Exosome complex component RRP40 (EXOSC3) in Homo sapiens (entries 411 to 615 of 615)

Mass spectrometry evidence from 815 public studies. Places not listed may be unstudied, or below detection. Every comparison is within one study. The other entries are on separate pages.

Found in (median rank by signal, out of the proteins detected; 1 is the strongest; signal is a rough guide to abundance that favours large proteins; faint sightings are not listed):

* cancer-associated fibroblasts [#3500 of 6400 (1 study)]
* CD4+CCR6+ T cells [#3100 of 5000 (1 study)]
* cardiac organoids [#3500 of 6600 (1 study)]
* stem cell-derived cerebral organoids [#3300 of 5600 (1 study)]
* jejunal mucosa [#3500 of 6400 (1 study)]
* renal proximal tubular epithelial cells [#3500 of 6400 (1 study)]
* ARPE-19 cells [#4000 of 8300 (1 study)]
* CD4+ CAR-T cells [#3200 of 5100 (1 study)]
* colon mucosa [#3100 of 4900 (1 study)]
* peripheral blood mononuclear cells [#3500 of 6100 (4 studies, 2600 to 3500)]
* pluripotent stem cells [#3300 of 5600 (1 study)]
* LS1034 cells [#3900 of 7900 (1 study)]
* glioma stem cells [#4100 of 8500 (2 studies, 4000 to 4200)]
* HPAC cells [#3500 of 6100 (1 study)]
* organotypic epidermis [#3700 of 6700 (1 study)]
* KM12C cells [#3700 of 6800 (1 study)]
* renal proximal tubular epithelial cells (Homo sapiens with BK polyomavirus) [#3600 of 6400 (1 study)]
* Mono-Mac-6 cells [#3500 of 6000 (1 study)]
* OCI-AML3 cells [#3000 of 4300 (3 studies, 2400 to 3400)]
* pelvis bone marrow [#3400 of 5500 (1 study)]
* skin [#3400 of 5400 (1 study)]
* colorectal cancer organoids [#3700 of 6300 (2 studies, 3200 to 4200)]
* myotubes [#3200 of 4800 (1 study)]
* skin organoid epidermis [#3900 of 7100 (1 study)]
* cortical organoids [#3600 of 6100 (1 study)]
* IMR-90 cells [#4000 of 7500 (1 study)]
* OVSAHO cells [#3300 of 5000 (1 study)]
* osteoblasts [#4000 of 7100 (1 study)]
* Ewing sarcoma cells [#4000 of 7300 (1 study)]
* low-grade serous ovarian carcinoma cell lines [#3500 of 5500 (1 study)]
* bone marrow plasma cells [#3700 of 5900 (1 study)]
* hepatic stellate cells [#3800 of 6400 (1 study)]
* VCaP cells [#3800 of 6300 (2 studies, 3800 to 3900)]
* K029A cells [#3900 of 6600 (1 study)]
* PNT1A cells [#3500 of 5300 (1 study)]
* lung [#4600 of 8800 (3 studies, 3200 to 5000)]
* colorectal tumor [#4400 of 8000 (2 studies, 3900 to 4900)]
* iPSC-derived microglia [#4000 of 6700 (2 studies, 3700 to 4300)]
* induced hepatocytes [#3800 of 5900 (1 study)]
* ME-1 cells [#3700 of 5800 (1 study)]
* HFFF2 cells [#4000 of 6700 (1 study)]
* UT-7 cells [#3800 of 5900 (1 study)]
* bronchial epithelial cells [#3600 of 5500 (1 study)]
* 2-cell embryo [#3900 of 6100 (1 study)]
* MM6 cells [#3800 of 5900 (1 study)]
* germinal vesicle oocytes [#3900 of 6000 (1 study)]
* HEK293T cells (Homo sapiens with Severe acute respiratory syndrome coronavirus 2) [#3600 of 5200 (1 study)]
* hepatocytes [#3700 of 5200 (1 study)]
* bronchial epithelial cells (Homo sapiens with Severe acute respiratory syndrome-related coronavirus) [#3800 of 5400 (1 study)]
* soleus muscle [#3900 of 5800 (1 study)]
* kidney tubular epithelial cells [#4900 of 9200 (1 study)]
* testis [#3900 of 5700 (1 study)]
* HFFF-TERT fibroblasts (Homo sapiens with human cytomegalovirus) [#4000 of 5800 (1 study)]
* granulosa cells [#4000 of 5700 (1 study)]
* placenta barrier model [#4400 of 7000 (1 study)]
* patient-derived tumoroids [#4300 of 6600 (1 study)]
* iPSC-derived astrocytes (Homo sapiens with JC polyomavirus) [#4700 of 7600 (1 study)]
* proximal tubular epithelial cells [#4300 of 6400 (1 study)]
* jejunal enterocytes [#4200 of 6200 (1 study)]
* head and neck squamous cell carcinoma tumor [#5200 of 9200 (1 study)]
* LM2 cells [#4700 of 7400 (1 study)]
* breast tumor [#4500 of 6700 (1 study)]
* BT-20 cells [#5000 of 8100 (1 study)]
* colon goblet cells [#4600 of 6800 (1 study)]
* pericytes (Homo sapiens with Severe acute respiratory syndrome coronavirus 2) [#4500 of 6500 (1 study)]
* kidney tubulointerstitium [#4700 of 6800 (1 study)]
* pancreatic tumor [#5200 of 8200 (2 studies, 4900 to 5500)]
* pancreatic neuroendocrine neoplasm [#4800 of 7000 (1 study)]
* prostate cancer organoids [#4900 of 7100 (1 study)]

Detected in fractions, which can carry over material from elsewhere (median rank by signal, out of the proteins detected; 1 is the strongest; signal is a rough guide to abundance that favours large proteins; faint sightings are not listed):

* RPE1 cells, chromatin [#320 of 4600 (1 study)]
* HCT116 cells, nucleoli [#150 of 970 (1 study)]
* MDA-MB-231 cells, membranes [#350 of 4300 (1 study)]
* foreskin fibroblasts, nucleus [#380 of 4500 (1 study)]
* coronary artery endothelial cells, nucleus [#240 of 1200 (1 study)]
* MDA-MB-231 cells, nucleus [#500 of 4600 (1 study)]
* HEK293 cells, Sarkosyl-soluble fraction [#700 of 3300 (1 study)]
* HEK293 cells, nucleoplasm [#710 of 3400 (1 study)]
* U2OS cells, chromatin [#770 of 3600 (2 studies, 720 to 810)]
* HAP1 cells, nucleus [#660 of 2400 (1 study)]
* HCT116 cells, nucleus [#690 of 2500 (2 studies, 620 to 760)]
* virions (Zaire ebolavirus with Homo sapiens) [#830 of 3300 (1 study)]
* U2OS cells, microtubule-enriched residue [#780 of 2800 (1 study)]
* KBM-7 cells, chromatin [#870 of 3200 (1 study)]
* SU-DHL-5 cells, chromatin [#890 of 3400 (1 study)]
* HEK293 cells, chromatin [#1100 of 4500 (1 study)]
* HEK293F cells, nucleus [#1400 of 5100 (1 study)]
* iPSC-derived cardiac fibroblast matrix, decellularized extracellular matrix [#1600 of 5700 (1 study)]
* NGP cells, plasma membrane [#1600 of 5500 (1 study)]
* naive pluripotent stem cells, chromatin [#1700 of 5600 (1 study)]

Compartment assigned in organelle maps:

* nucleus [U2OS cells, NCI-H1568 cells, NCI-H1975 cells, NCI-H2009 cells, NCI-H727 cells, Flp-In 293 cells, HEK293 cells, SGBS preadipocytes, HCT116 cells, CFBE41o- cells]
* high-density nucleosol, including ribosome [HCC827 cells, MCF7 cells, NCI-H322 cells, U251 cells]

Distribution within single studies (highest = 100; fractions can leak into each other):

* HL-60 cells 100, KG-1a cells 86, OCI-AML5 cells 85, OCI-AML2 cells 84, down to UT-7 cells 38
* A375 cells 100, RPMI-7951 cells 79, G-361 cells 53, SH-4 cells 51, down to SK-MEL-3 cells 41
* KYSE-270 cells 100, SU.86.86 cells 77, TT cells 38, COR-L24 cells 32
* HuH-1 cells 100, Hep3B cells 93, HepG2 cells 92, HLE cells 86, down to SNU-387 cells 37
* SK-MEL-147 cells 100, BLM cells 99, K562 cells 94, A431 cells 70, down to LPS141 cells 44
* PANC-1 cells 100, SW1990 cells 36, AsPC-1 cells 27, MIA PaCa-2 cells 20, down to Panc 10.05 cells 1
* HuH-1 cells 100, Hep3B cells 93, HepG2 cells 92, PH5CM-LTb1 cells 87, down to SNU-387 cells 37
* IGROV1 cells 100, A2780 cells 96, ES-2 cells 86, JHOC-5 cells 76, down to CaOV3 cells 34

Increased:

* primary B cells isolated from human peripheral blood and cultured; EBV infection (4 days) vs uninfected: 1.3-fold (n=3)
* surgically resected breast tissue from patients with triple-negative breast cancer; triple-negative breast tumor vs matched adjacent non-tumor tissue: 2.2-fold (n=9)
* human BT-549 breast cancer cells vs human MCF-10A breast epithelial cells; BT-549 triple-negative breast cancer cells vs non-tumorigenic MCF-10A cells: 2.4-fold (n=9)
* human HFF-1 foreskin fibroblasts; HCMV infection (72 h) vs mock, in ZAP knockout cells: 1.6-fold (n=4)
* human HT-29 colorectal adenocarcinoma cells; 25 µM mitragynine (24 h) vs DMSO vehicle: 1.7-fold (n=5)
* human HT-29 colorectal adenocarcinoma cells; 50 µM mitragynine (24 h) vs DMSO vehicle: 1.8-fold (n=5)
* human iPSC-derived (KOLF2.1J) neurons differentiated for 21 days; HSV-1 (MOI 1, 5 days) vs mock infection: 1.7-fold (n=3)
* human K029A melanoma cells; chronic BRAF-inhibitor resistant vs parental, both DMSO-treated: 1.9-fold (n=3)
* liver tissue from patients with hepatocellular carcinoma; hepatocellular carcinoma tumor vs adjacent non-tumor tissue: 1.9-fold (n=124)
* formalin-fixed paraffin-embedded liver tissue from patients with hepatocellular carcinoma; lymphocyte-rich hepatocellular carcinoma vs adjacent normal tissue: 1.6-fold (n=13)
* human MDA-MB-231 breast cancer cells vs human MCF-10A breast epithelial cells; MDA-MB-231 triple-negative breast cancer cells vs non-tumorigenic MCF-10A cells: 2.2-fold (n=9)
* formalin-fixed paraffin-embedded pancreas tissue from people; pancreatoblastoma vs acinar cell carcinoma: 1.7-fold (n=10)
* human induced pluripotent stem cell-derived retinal pigment epithelium monolayers; 48 h after enzymatic dissociation vs undissociated monolayer: 1.5-fold (n=3)
* chromatin fraction of human U2OS cells; H2O2 (60 min) vs untreated: 1.9-fold (n=4)
* tissue-engineered human veins; reconditioning with whole blood vs decellularized: 1.7-fold (n=15)

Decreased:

* human cerebral organoids derived from stem cells; day 43 vs day 0 of differentiation: 1.4-fold (n=4)
* human cerebral organoids derived from stem cells; day 70 vs day 0 of differentiation: 1.4-fold (n=4)
* human cerebral organoids derived from stem cells; day 120 vs day 0 of differentiation: 1.6-fold (n=4)
* human HCC827 lung adenocarcinoma cells; gefitinib-resistant HCC827/GR vs parental HCC827: 1.6-fold (n=3)
* human HCCLM3 hepatocellular carcinoma cells; TGFB1 (10 ng/mL, 48 h) vs untreated: 1.5-fold (n=3)
* human HT-1080 fibrosarcoma cells; miR-940 overexpression vs control pre-miR transfection: 1.9-fold (n=4)
* human imBMEP-A immortalized bone marrow erythroid progenitor cells; day 7 vs day 0 of differentiation: 3.6-fold (n=8)
* induced hepatocytes differentiated from human iPSCs in culture vs human induced pluripotent stem cells; induced hepatocytes vs iPSCs, both control: 2.4-fold (n=5)
* H9 human embryonic stem cells differentiating into induced neurons by NGN2 induction; day 1 vs day 0 of neuronal differentiation: 1.4-fold (n=2)
* H9 human embryonic stem cells differentiating into induced neurons by NGN2 induction; day 2 vs day 0 of neuronal differentiation: 1.3-fold (n=2)
* H9 human embryonic stem cells differentiating into induced neurons by NGN2 induction; day 6 vs day 0 of neuronal differentiation: 1.3-fold (n=2)
* H9 human embryonic stem cells differentiating into induced neurons by NGN2 induction; day 8 vs day 0 of neuronal differentiation: 1.6-fold (n=2); this study has 2 more such comparisons
* human iPSC-derived NGN2-induced glial-free excitatory neurons (igNeurons) differentiated from iPSCs; 9 days of differentiation vs undifferentiated iPSCs: 2.7-fold (n=3)
* human iPSC-derived NGN2-induced glial-free excitatory neurons (igNeurons) differentiated from iPSCs; day 40 neurons vs undifferentiated iPSCs: quantified only in iPSC day 0 (n=3)
* human iPSC-derived cells carrying doxycycline-inducible NGN2, cultured feeder-free; day 7 of neuronal induction vs undifferentiated iPSCs: 1.9-fold (n=3)
* human iPSC-derived cells carrying doxycycline-inducible NGN2, cultured feeder-free; day 14 of neuronal induction vs undifferentiated iPSCs: 2.4-fold (n=3)
* human induced pluripotent stem cells 201B7 vs human dermal fibroblasts HDF1388 in culture; iPSC 201B7 vs parental dermal fibroblasts: 1.8-fold (n=3)
* human iPSC-derived cardiomyocytes; day 60 vs day 5 of maturation, cTnC D65A mutant: 12-fold (n=3)
* human iPSC-derived endothelial cells vs human induced pluripotent stem cells; iPSC-derived endothelial cells (day 21) vs undifferentiated iPSCs: 2.4-fold (n=3)
* human induced pluripotent stem cells differentiated into keratinocytes in culture; day 17 of differentiation vs day 0: 2-fold (n=5)
* human NGN3-inducible iPSC-derived neurons (NGN3m line) differentiated in culture; day 3 vs day 0 of doxycycline-induced NGN3 differentiation: 1.7-fold (n=3)
* human NGN3-inducible iPSC-derived neurons (NGN3m line) differentiated in culture; day 5 vs day 0 of doxycycline-induced NGN3 differentiation: 1.9-fold (n=3)
* human Ff-I01 iPSCs differentiated into hepatocyte-like cells in 2D culture; day 11 of differentiation vs day 0 iPSCs: 1.4-fold (n=3)
* human Ff-I01 iPSCs differentiated into hepatocyte-like cells in 2D culture; day 13 of differentiation vs day 0 iPSCs: 1.6-fold (n=3)
* human Ff-I01 iPSCs differentiated into hepatocyte-like cells in 2D culture; day 17 of differentiation vs day 0 iPSCs: 1.9-fold (n=2)
* human Ff-I01 iPSCs differentiated into hepatocyte-like cells in 2D culture; day 21 of differentiation vs day 0 iPSCs: 2.4-fold (n=3)
* human jejunal enteroids derived from adult stem cells; apical-out suspension culture vs Matrigel culture, both in differentiation medium for 6 days: 2-fold (n=4)
* immortalized human KM155C25 skeletal muscle satellite cells; differentiation day 3 (72 h) vs proliferating myoblasts (day -1): 1.4-fold (n=3)
* immortalized human KM155C25 skeletal muscle satellite cells; differentiation day 4 (96 h) vs proliferating myoblasts (day -1): 1.4-fold (n=3)
* human LNCaP cells grown in charcoal-stripped serum medium; 10 nM R1881 vs ethanol vehicle: 1.8-fold (n=3)
* cultured human lung microvascular endothelial cells; TNF (24 h) vs untreated: 8.8-fold (n=3)
* human MDA-MB-231 breast cancer cells; palbociclib (7 days) vs DMSO, in serum-containing medium: 2.1-fold (n=2)
* human MDA-MB-231 breast cancer cells; palbociclib (7 days) vs DMSO, serum-free medium for the last 24 h: 1.9-fold (n=3)
* human MDA-MB-231 triple-negative breast cancer cells; radioresistant vs parental (radiosensitive): 1.8-fold (n=3)
* human MO3.13 oligodendroglial cell line; PMA (96 h) vs untreated: 1.7-fold (n=3)
* primary human myotubes differentiated in culture from skeletal muscle myoblasts in serum-free medium; IGF1 supplementation vs none, day 8 of differentiation: 1.6-fold (n=4)
* human PANC-1 pancreatic cancer cells; RMC-7977 (168 h) vs DMSO: 1.7-fold (n=3)
* human PC3 prostate cancer cells vs human RWPE-1 benign prostate epithelial cells; PC3 prostate cancer cells vs benign RWPE-1 cells, both in MEM: 2.3-fold (n=3)
* human ReNcell neural stem cells differentiated into neurons; day 3 vs day 0 of neuronal induction, 2D culture: 1.7-fold (n=2)
* human ReNcell neural stem cells differentiated into neurons; day 8 vs day 0 of neuronal induction, 2D culture: 3.1-fold (n=2)
* human ReNcell neural stem cells differentiated into neurons; day 18 vs day 0 of neuronal induction, 2D culture: 3.1-fold (n=2)
* human ReNcell neural stem cells differentiated into neurons; day 3 vs day 0 of neuronal induction, 3D culture: 1.7-fold (n=2); this study has 2 more such comparisons
* human SH-SY5Y neuroblastoma cells; heterozygous USP7 knockout vs wild type, undifferentiated: 1.6-fold (n=3)
* human SH-SY5Y neuroblastoma cells; differentiated vs undifferentiated, wild type: 1.8-fold (n=3)
* culture supernatant of human THP-1 cells; TNF plus cycloheximide (24 h) vs before treatment: 1.7-fold (n=4)
* human WI-38 fibroblast cells; aging vs control: 2.5-fold

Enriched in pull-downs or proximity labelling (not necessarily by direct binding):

* glutathione-Sepharose pull-downs from human 293T cell lysate; GST-Spike tail (1237-1273) pull-down vs GST alone: quantified only in Full tail (n=3)
* affinity purifications from human cells expressing SARS-CoV-2 Nsp1; Nsp1 pull-down vs control pull-down: quantified only in Nsp1 (n=3)
* EdU-labelled chromatin pull-downs from human cultured cells; 10 µM EdU vs no EdU: quantified only in 10 µM EdU (n=3)
* streptavidin pull-downs from human cells expressing miniTurbo-OPTN-GFP; biotin labeling vs no biotin, both after bafilomycin A1 pretreatment: 8.4-fold (n=4)
* tagged-bait pull-downs from human Flp-In T-REx 293 cells; ADAR1 p110 wild-type bait vs GFP control bait, no interferon: quantified only in p110 WT untreated (n=3)
* tagged-bait pull-downs from human Flp-In T-REx 293 cells; ADAR1 p150 wild-type bait vs GFP control bait, no interferon: quantified only in p150 WT untreated (n=2)
* tagged-bait pull-downs from human Flp-In T-REx 293 cells; ADAR1 p110 wild-type bait vs GFP control bait, interferon treated: quantified only in p110 WT IFN (n=3)
* tagged-bait pull-downs from human Flp-In T-REx 293 cells; ADAR1 p150 wild-type bait vs GFP control bait, interferon treated: quantified only in p150 WT IFN (n=3)
* streptavidin pull-downs of biotinylated nuclear proteins from human HCT116 cells; RBM42-APEX2 pull-down vs parental control without APEX2, both etoposide-treated: quantified only in RBM42-APEX2 etoposide (n=3)
* immunoprecipitates from human HCT116 cells; anti-HUWE1 pull-down vs IgG control, in HUWE1-WT cells: 2.5-fold (n=3)
* anti-GFP pull-downs from human HCT116 cells; UTP4-GFP pull-down vs control: 3.5-fold (n=3)
* anti-GFP pull-downs from human HEK293 cells expressing ZCCHC4-GFP vs anti-GFP pull-downs from human HEK293 cells expressing GFP; ZCCHC4-GFP pull-down vs GFP alone: quantified only in ZCCHC4-GFP (n=6)
* StrepTactin pull-downs from human HEK293 Flp-In T-REx cells; G73,74A FUBI-eS30-StHA pull-down vs HASt-GFP pull-down: quantified only in G73,74A mutant (n=3)
* StrepTactin pull-downs from human HEK293 Flp-In T-REx cells; G74V FUBI-eS30-StHA pull-down vs HASt-GFP pull-down: quantified only in G74V mutant (n=3)
* streptavidin pull-downs of biotinylated proteins from human HEK293 cells expressing BioID2 fusions; nsp1-BioID2 pull-down vs BioID2-HA control pull-down: quantified only in nsp1-BioID2 (n=2)
* streptavidin pull-downs of biotinylated proteins from human HEK293 Flp-In T-REx cells expressing FLAG-TurboID constructs; full-length RNPS1-TurboID vs NLS-TurboID control: 4.5-fold (n=4)
* anti-FLAG pull-downs from human HEK293 cells stably expressing FLAG-HA-tagged proteins; KAT6A wild-type pull-down vs GFP alone: quantified only in KAT6A wild-type (n=2)
* streptavidin pull-downs from human HEK293 cells; EHMT2-BirA*Flag pull-down vs BirA*Flag alone: 3.4-fold (n=3)
* streptavidin pull-downs from human HEK293 cells; tLT330-BirA*Flag pull-down vs BirA*Flag alone: 3.9-fold (n=3)
* anti-ADAR1 pull-downs from human Flp-In T-REx 293 cells vs anti-IgG pull-downs from human Flp-In T-REx 293 cells; anti-ADAR1 IP vs IgG IP: quantified only in ADAR1 IP (n=6)
* Strep pull-downs from human HEK293T cells; Strep-Nsp8 (with Nsp7) pull-down vs mock-transfected control pull-down: quantified only in Strep-Nsp8 with Nsp7 (n=3)
* streptavidin-bead pull-downs from human HEK293T cell lysate; nucleosome pull-down vs empty beads: 15-fold (n=3)
* streptavidin-bead pull-downs from human HEK293T cell lysate; chromatosome (unmodified H1.2) pull-down vs empty beads: 10-fold (n=3)
* anti-FLAG pull-downs from human HEK293T cells transfected with N-terminal Strep-Flag-tagged constructs; CEP70 CC1-2 fragment pull-down vs RAF1 control pull-down: 13-fold (n=6)
* anti-FLAG pull-downs from human HEK293T cells; FLAG-SpCas9 wild type pull-down vs FLAG empty vector: quantified only in Cas9 WT (n=3)
* anti-FLAG pull-downs from human HEK293T cells; FLAG-SpCas9 EAAE mutant pull-down vs FLAG empty vector: quantified only in Cas9 EAAE (n=2)
* lysates of interferon-treated, differentiated HBV-replicating HepG2H1.3 cells, pulled down with streptavidin beads; single-stranded DNA oligomer 035 pull-down vs beads only: quantified only in ssDNA 035 (n=4)
* lysates of interferon-treated, differentiated HBV-replicating HepG2H1.3 cells, pulled down with streptavidin beads; double-stranded DNA oligomer 033 pull-down vs beads only: quantified only in dsDNA 033 (n=4)
* anti-menin immunoprecipitation from human Hs 578T cells; anti-menin IP vs beads without antibody: quantified only in Menin IP (n=3)
* anti-FLAG pull-downs from human MDA-MB-231 cells; SpCas9-Flag pull-down vs empty-vector control pull-down: 7.8-fold (n=3)
* anti-FLAG pull-downs from human RCC4 cells; Flag-VHL pull-down vs control pull-down: quantified only in Flag-VHL (n=3)
* nucleic acid affinity pull-downs from lysates of human THP-1 cells; poly(I:C) vs poly(C): 5-fold (n=4)
* streptavidin pull-downs from human U2OS Flp-In T-REx cells expressing TurboID fusions, induced with tetracycline for 24 h; TurboID-TAp53β pull-down vs TurboID alone: 3.4-fold (n=3)
* streptavidin pull-downs from human U2OS Flp-In T-REx cells expressing TurboID fusions, induced with tetracycline for 24 h; TurboID-Δ133p53α pull-down vs TurboID alone: 2.4-fold (n=3)

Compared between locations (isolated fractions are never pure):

* Homo sapiens; embryonal carcinoma cells vs foreskin fibroblasts: quantified only in EC cells (n=3)
* Homo sapiens CD4+ T cells; nucleus vs cytosol, resting cells: 2.1-fold higher (n=3)
* Homo sapiens cultured cells; nucleus vs cytoplasm in mock-infected cells: 17-fold higher (n=4)
* Homo sapiens; foreskin fibroblasts vs H9 embryonic stem cells: 1.5-fold lower (n=3)
* Homo sapiens foreskin fibroblasts; nuclear vs cytoplasmic fraction, mock-infected: 25-fold higher (n=3)
* Homo sapiens HEK293F cells; nuclear fraction vs cytoplasmic fraction: 5.1-fold higher (n=4)
* Homo sapiens; HUVECs vs iPSCs: 2.8-fold lower (n=3)
* sorted cells of the IDH1-mutant astrocytoma-derived line LGG275 after growth factor withdrawal; CD44-negative GLAST-negative oligodendrocyte-like cells vs CD44-positive GLAST-positive astrocyte-like cells: 2.4-fold higher (n=3)
* Homo sapiens; liver sinusoidal endothelial cells vs hepatocytes: 6.8-fold higher (n=3)
* Homo sapiens; hSYN1::dTomato+ neurons vs SOX2::EGFP+ progenitors at day 40: 1.5-fold lower (n=3)

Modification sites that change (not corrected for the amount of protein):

* K82 acetylation (Q9NQT5): human JJN3 multiple myeloma cells; KANSL2 knockout vs wild type: 1.5-fold lower (n=4)